Snrpb2, U2 small nuclear ribonucleoprotein B'' in Mus musculus (entries 1 to 155 of 311)

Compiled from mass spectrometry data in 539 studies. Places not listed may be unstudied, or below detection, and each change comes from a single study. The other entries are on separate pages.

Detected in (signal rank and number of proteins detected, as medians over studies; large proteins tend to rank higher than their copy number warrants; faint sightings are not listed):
- E0771 cells [#350 of 6000 (1 study)]
- cortical projection neurons [#190 of 1400 (1 study)]
- hematopoietic progenitor cells [#620 of 6600 (1 study)]
- pancreatic cancer organoids [#610 of 5100 (1 study)]
- spinal cord neural stem cells [#620 of 5400 (1 study)]
- bone marrow inflammatory monocytes [#720 of 6700 (1 study)]
- orthotopic ovarian tumor [#280 of 930 (1 study)]
- neocortex [#720 of 5100 (1 study)]
- MEF cells [#720 of 5100 (1 study)]
- CD8+ T cells [#810 of 6500 (15 studies, middle half 700 to 990)]
- blood progenitor cells [#930 of 8300 (1 study)]
- BMA3.1A7 cells [#760 of 5500 (1 study)]
- J774A.1 cells [#840 of 5900 (1 study)]
- marginal zone B cells [#760 of 4900 (1 study)]
- splenic marginal zone B cells [#760 of 4900 (1 study)]
- calvarial osteoblasts [#810 of 4800 (1 study)]
- Hoxb8 progenitor cells [#820 of 4800 (1 study)]
- induced regulatory T cells [#740 of 3800 (1 study)]
- peritoneal exudate cells [#830 of 4700 (1 study)]
- peritoneal mast cells [#830 of 4700 (1 study)]
- retinal progenitor cells [#850 of 4700 (1 study)]
- leukemia stem cells [#960 of 6100 (2 studies, 880 to 1000)]
- activated splenocytes [#880 of 5000 (1 study)]
- neuroblastoma tumor [#1200 of 8200 (2 studies, 1100 to 1200)]
- skin fibroblasts [#940 of 5400 (1 study)]
- BV-2 cells [#1000 of 6200 (3 studies, 990 to 1100)]
- cardiac outflow tract [#1100 of 6200 (1 study)]
- pancreatic epithelial cells [#980 of 5400 (1 study)]
- inhibitory forebrain neurons [#830 of 3800 (1 study)]
- CD4+ T cells [#1100 of 6100 (9 studies, middle half 800 to 1200)]
- Hoxb8-FL cells [#720 of 2600 (1 study)]
- pluripotent stem cells [#1200 of 7000 (1 study)]
- thymus [#1200 of 7800 (3 studies, 800 to 1600)]
- IMG microglial cells [#1300 of 7700 (2 studies, 1100 to 1400)]
- LLC cells [#1100 of 5500 (1 study)]
- CGR8 cells [#1100 of 6000 (1 study)]
- neural progenitor cells [#970 of 4600 (2 studies, 790 to 1200)]
- lung adenocarcinoma cells [#1100 of 5500 (1 study)]
- embryo [#1100 of 5700 (1 study)]
- Neuro-2a cells [#1100 of 5200 (4 studies, 610 to 1900)]
- tenocytes [#1200 of 6200 (1 study)]
- embryonic cerebral cortex [#1200 of 6200 (2 studies, 1100 to 1200)]
- muscle stem cells [#1100 of 5900 (2 studies, 600 to 1700)]
- cultured microglia [#1300 of 7000 (1 study)]
- Paneth cells [#1000 of 4600 (1 study)]
- primary neurons [#1500 of 9200 (1 study)]
- RAW264.7 cells (Mus musculus with Streptococcus suis) [#830 of 2800 (1 study)]
- B16 cells [#1200 of 5600 (1 study)]
- cortical GFP-negative cells [#1000 of 3900 (2 studies, 750 to 1200)]
- AML cells [#1200 of 5600 (1 study)]
- activated B cells [#1400 of 7800 (2 studies, 1300 to 1500)]
- forebrain excitatory neurons [#1100 of 4700 (1 study)]
- embryonic stem cells [#1100 of 4900 (26 studies, middle half 960 to 1400)]
- naive CD8+ T cells [#1100 of 4700 (2 studies, 730 to 1500)]
- LSK hematopoietic stem and progenitor cells [#640 of 1500 (1 study)]
- lymph node T cells [#1400 of 7000 (1 study)]
- posterior presomitic mesoderm [#1400 of 7400 (1 study)]
- MutuDC cells [#1400 of 6400 (1 study)]
- retina [#1200 of 4500 (9 studies, middle half 1100 to 1800)]
- anterior presomitic mesoderm [#1500 of 7500 (1 study)]
- fibroblasts [#1400 of 6400 (2 studies, 1100 to 1700)]
- blood basophils [#1100 of 3700 (1 study)]
- hepatoma cells [#1600 of 8600 (1 study)]
- Paneth cells (Mus musculus with Salmonella enterica) [#1200 of 4600 (1 study)]
- Hepa 1-6 cells [#1400 of 6100 (2 studies, 1200 to 1600)]
- somites [#1600 of 7500 (1 study)]
- Th17 cells [#1200 of 4600 (2 studies, 1100 to 1300)]
- NIH-3T3 cells [#1300 of 5300 (6 studies, 620 to 1900)]
- microglia [#1500 of 6100 (8 studies, middle half 1000 to 2400)]
- Ba/F3 cells [#1300 of 4900 (3 studies, 1000 to 1300)]
- LM3 cells [#1400 of 5800 (1 study)]
- cortical neurons [#1400 of 5800 (6 studies, 540 to 2700)]
- primary myoblasts [#1300 of 5000 (2 studies, 1000 to 1600)]
- forepaw [#1100 of 3500 (1 study)]
- cytotoxic T cells [#1500 of 6600 (5 studies, 1400 to 1700)]
- Hoxb8-derived neutrophils [#1200 of 3900 (1 study)]
- peritoneal macrophages [#1600 of 6800 (1 study)]
- spermatocytes [#1600 of 7000 (1 study)]
- intestinal epithelial cells [#1700 of 7300 (1 study)]
- back skin [#1200 of 3600 (1 study)]
- cortical cultures (Mus musculus with Human alphaherpesvirus 1) [#1300 of 4100 (1 study)]
- B16-F10 cells [#1700 of 7400 (1 study)]
- AML12 cells [#1500 of 5800 (2 studies, 1200 to 1800)]
- immortalized macrophages [#1400 of 4900 (1 study)]
- tail tendon [#950 of 2300 (1 study)]
- dentate gyrus granule cell layer [#1200 of 3700 (1 study)]
- C2C12 cells [#1600 of 6100 (2 studies, 1300 to 1800)]
- paw skin [#1700 of 6900 (2 studies)]
- ovary [#1700 of 6900 (2 studies, 1300 to 2000)]
- gastruloids [#1400 of 5000 (1 study)]
- neural stem cells [#1200 of 3600 (4 studies, 630 to 2400)]
- T cells [#1500 of 5100 (4 studies, 950 to 1800)]
- activated T cells [#990 of 2300 (1 study)]
- cancer-associated fibroblasts [#1500 of 5500 (1 study)]
- spinal cord stem cell cultures [#1500 of 4900 (1 study)]
- CT26 cells [#960 of 2100 (1 study)]
- spleen [#1700 of 6600 (11 studies, middle half 1400 to 1900)]
- pancreatic cancer cells [#1800 of 7100 (1 study)]
- embryonic fibroblasts [#1500 of 5000 (25 studies, middle half 1200 to 1800)]
- mIMCD-3 cells [#1500 of 5100 (2 studies, 1200 to 1800)]
- mammary tumor cells [#1100 of 2800 (2 studies, 790 to 1500)]
- macrophages [#1600 of 5500 (2 studies, 1400 to 1800)]
- natural killer cells [#1400 of 4600 (2 studies, 810 to 2100)]
- round spermatids [#1700 of 6100 (2 studies, 1400 to 2100)]
- pancreas [#1900 of 7400 (2 studies, 1400 to 2400)]
- hematopoietic stem cells [#1600 of 4900 (2 studies, 630 to 2500)]
- cortical cultures [#1500 of 4200 (1 study)]
- activated CD4+ T cells [#1500 of 4600 (2 studies, 1500 to 1600)]
- bone marrow [#1800 of 6200 (3 studies, 1200 to 1900)]
- kidney medullary cells [#1500 of 4200 (1 study)]
- colon (Mus musculus with Citrobacter rodentium) [#1600 of 4700 (1 study)]
- forearm bone [#1800 of 6400 (1 study)]
- glomeruli [#2300 of 9700 (1 study)]
- hepatocytes [#2000 of 7100 (2 studies, 1600 to 2300)]
- oocytes and preimplantation embryos [#1200 of 2600 (1 study)]
- splenic red pulp macrophages [#1900 of 6400 (1 study)]
- lung neutrophils [#1500 of 4000 (2 studies, 1000 to 1900)]
- B cells [#1800 of 6000 (3 studies, 1700 to 3300)]
- skin [#1700 of 5500 (2 studies, 1300 to 2200)]
- kidney glomerulus [#2200 of 8800 (1 study)]
- Pfa1 cells [#1500 of 4100 (1 study)]
- femur [#1900 of 6200 (1 study)]
- small intestine [#1900 of 6000 (2 studies, 1800 to 2000)]
- cerebellum [#1900 of 6000 (7 studies, 1200 to 3000)]
- CLU177 cells [#1600 of 4100 (1 study)]
- colon epithelium (Mus musculus with Citrobacter rodentium) [#1900 of 6300 (1 study)]
- RAW264.7 cells [#1700 of 5100 (4 studies, 1000 to 3000)]
- large intestine [#2100 of 7300 (1 study)]
- embryo head [#2100 of 7400 (1 study)]
- Hoxb8-derived macrophages [#1800 of 5100 (2 studies, 1600 to 2000)]
- head [#1900 of 5800 (1 study)]
- glomerulus [#1800 of 5100 (4 studies, 1200 to 2200)]
- MPC3 cells [#1300 of 2500 (1 study)]
- blastocyst [#1700 of 4400 (3 studies, 1500 to 2000)]
- immortalized bone marrow-derived macrophages [#1700 of 4800 (4 studies, 1100 to 2200)]
- testis [#1900 of 5900 (7 studies, 620 to 2300)]
- intestinal organoids [#1700 of 4600 (3 studies, 1300 to 2100)]
- dorsal root ganglion [#2400 of 8800 (2 studies, 2300 to 2500)]
- pre-B cells [#1400 of 3100 (1 study)]
- renal proximal tubule cells [#1200 of 2000 (1 study)]
- bone marrow neutrophils [#1600 of 3700 (2 studies, 1200 to 2000)]
- sublingual gland [#1600 of 3900 (1 study)]
- spermatogonia [#2000 of 5900 (2 studies, 1400 to 2600)]
- jejunum [#2100 of 6700 (2 studies, 1900 to 2300)]
- bone marrow-derived macrophages [#2100 of 6100 (9 studies, middle half 1600 to 2500)]
- hippocampal CA pyramidal cell layer [#1600 of 3800 (1 study)]
- osteoclasts [#1600 of 3400 (1 study)]
- neural retina [#2100 of 6200 (2 studies, 1600 to 2600)]
- pelvis [#2100 of 6100 (1 study)]
- liver-recruited macrophages [#1800 of 4600 (1 study)]
- naive CD4+ T cells [#1700 of 3800 (3 studies, 800 to 2200)]
- bone marrow monocytes [#1700 of 4100 (1 study)]
- reprogrammed hepatocytes [#1700 of 3800 (1 study)]
- colon epithelial cells [#1900 of 4700 (5 studies, 930 to 3400)]
- intestine [#2100 of 6000 (4 studies, 1200 to 3300)]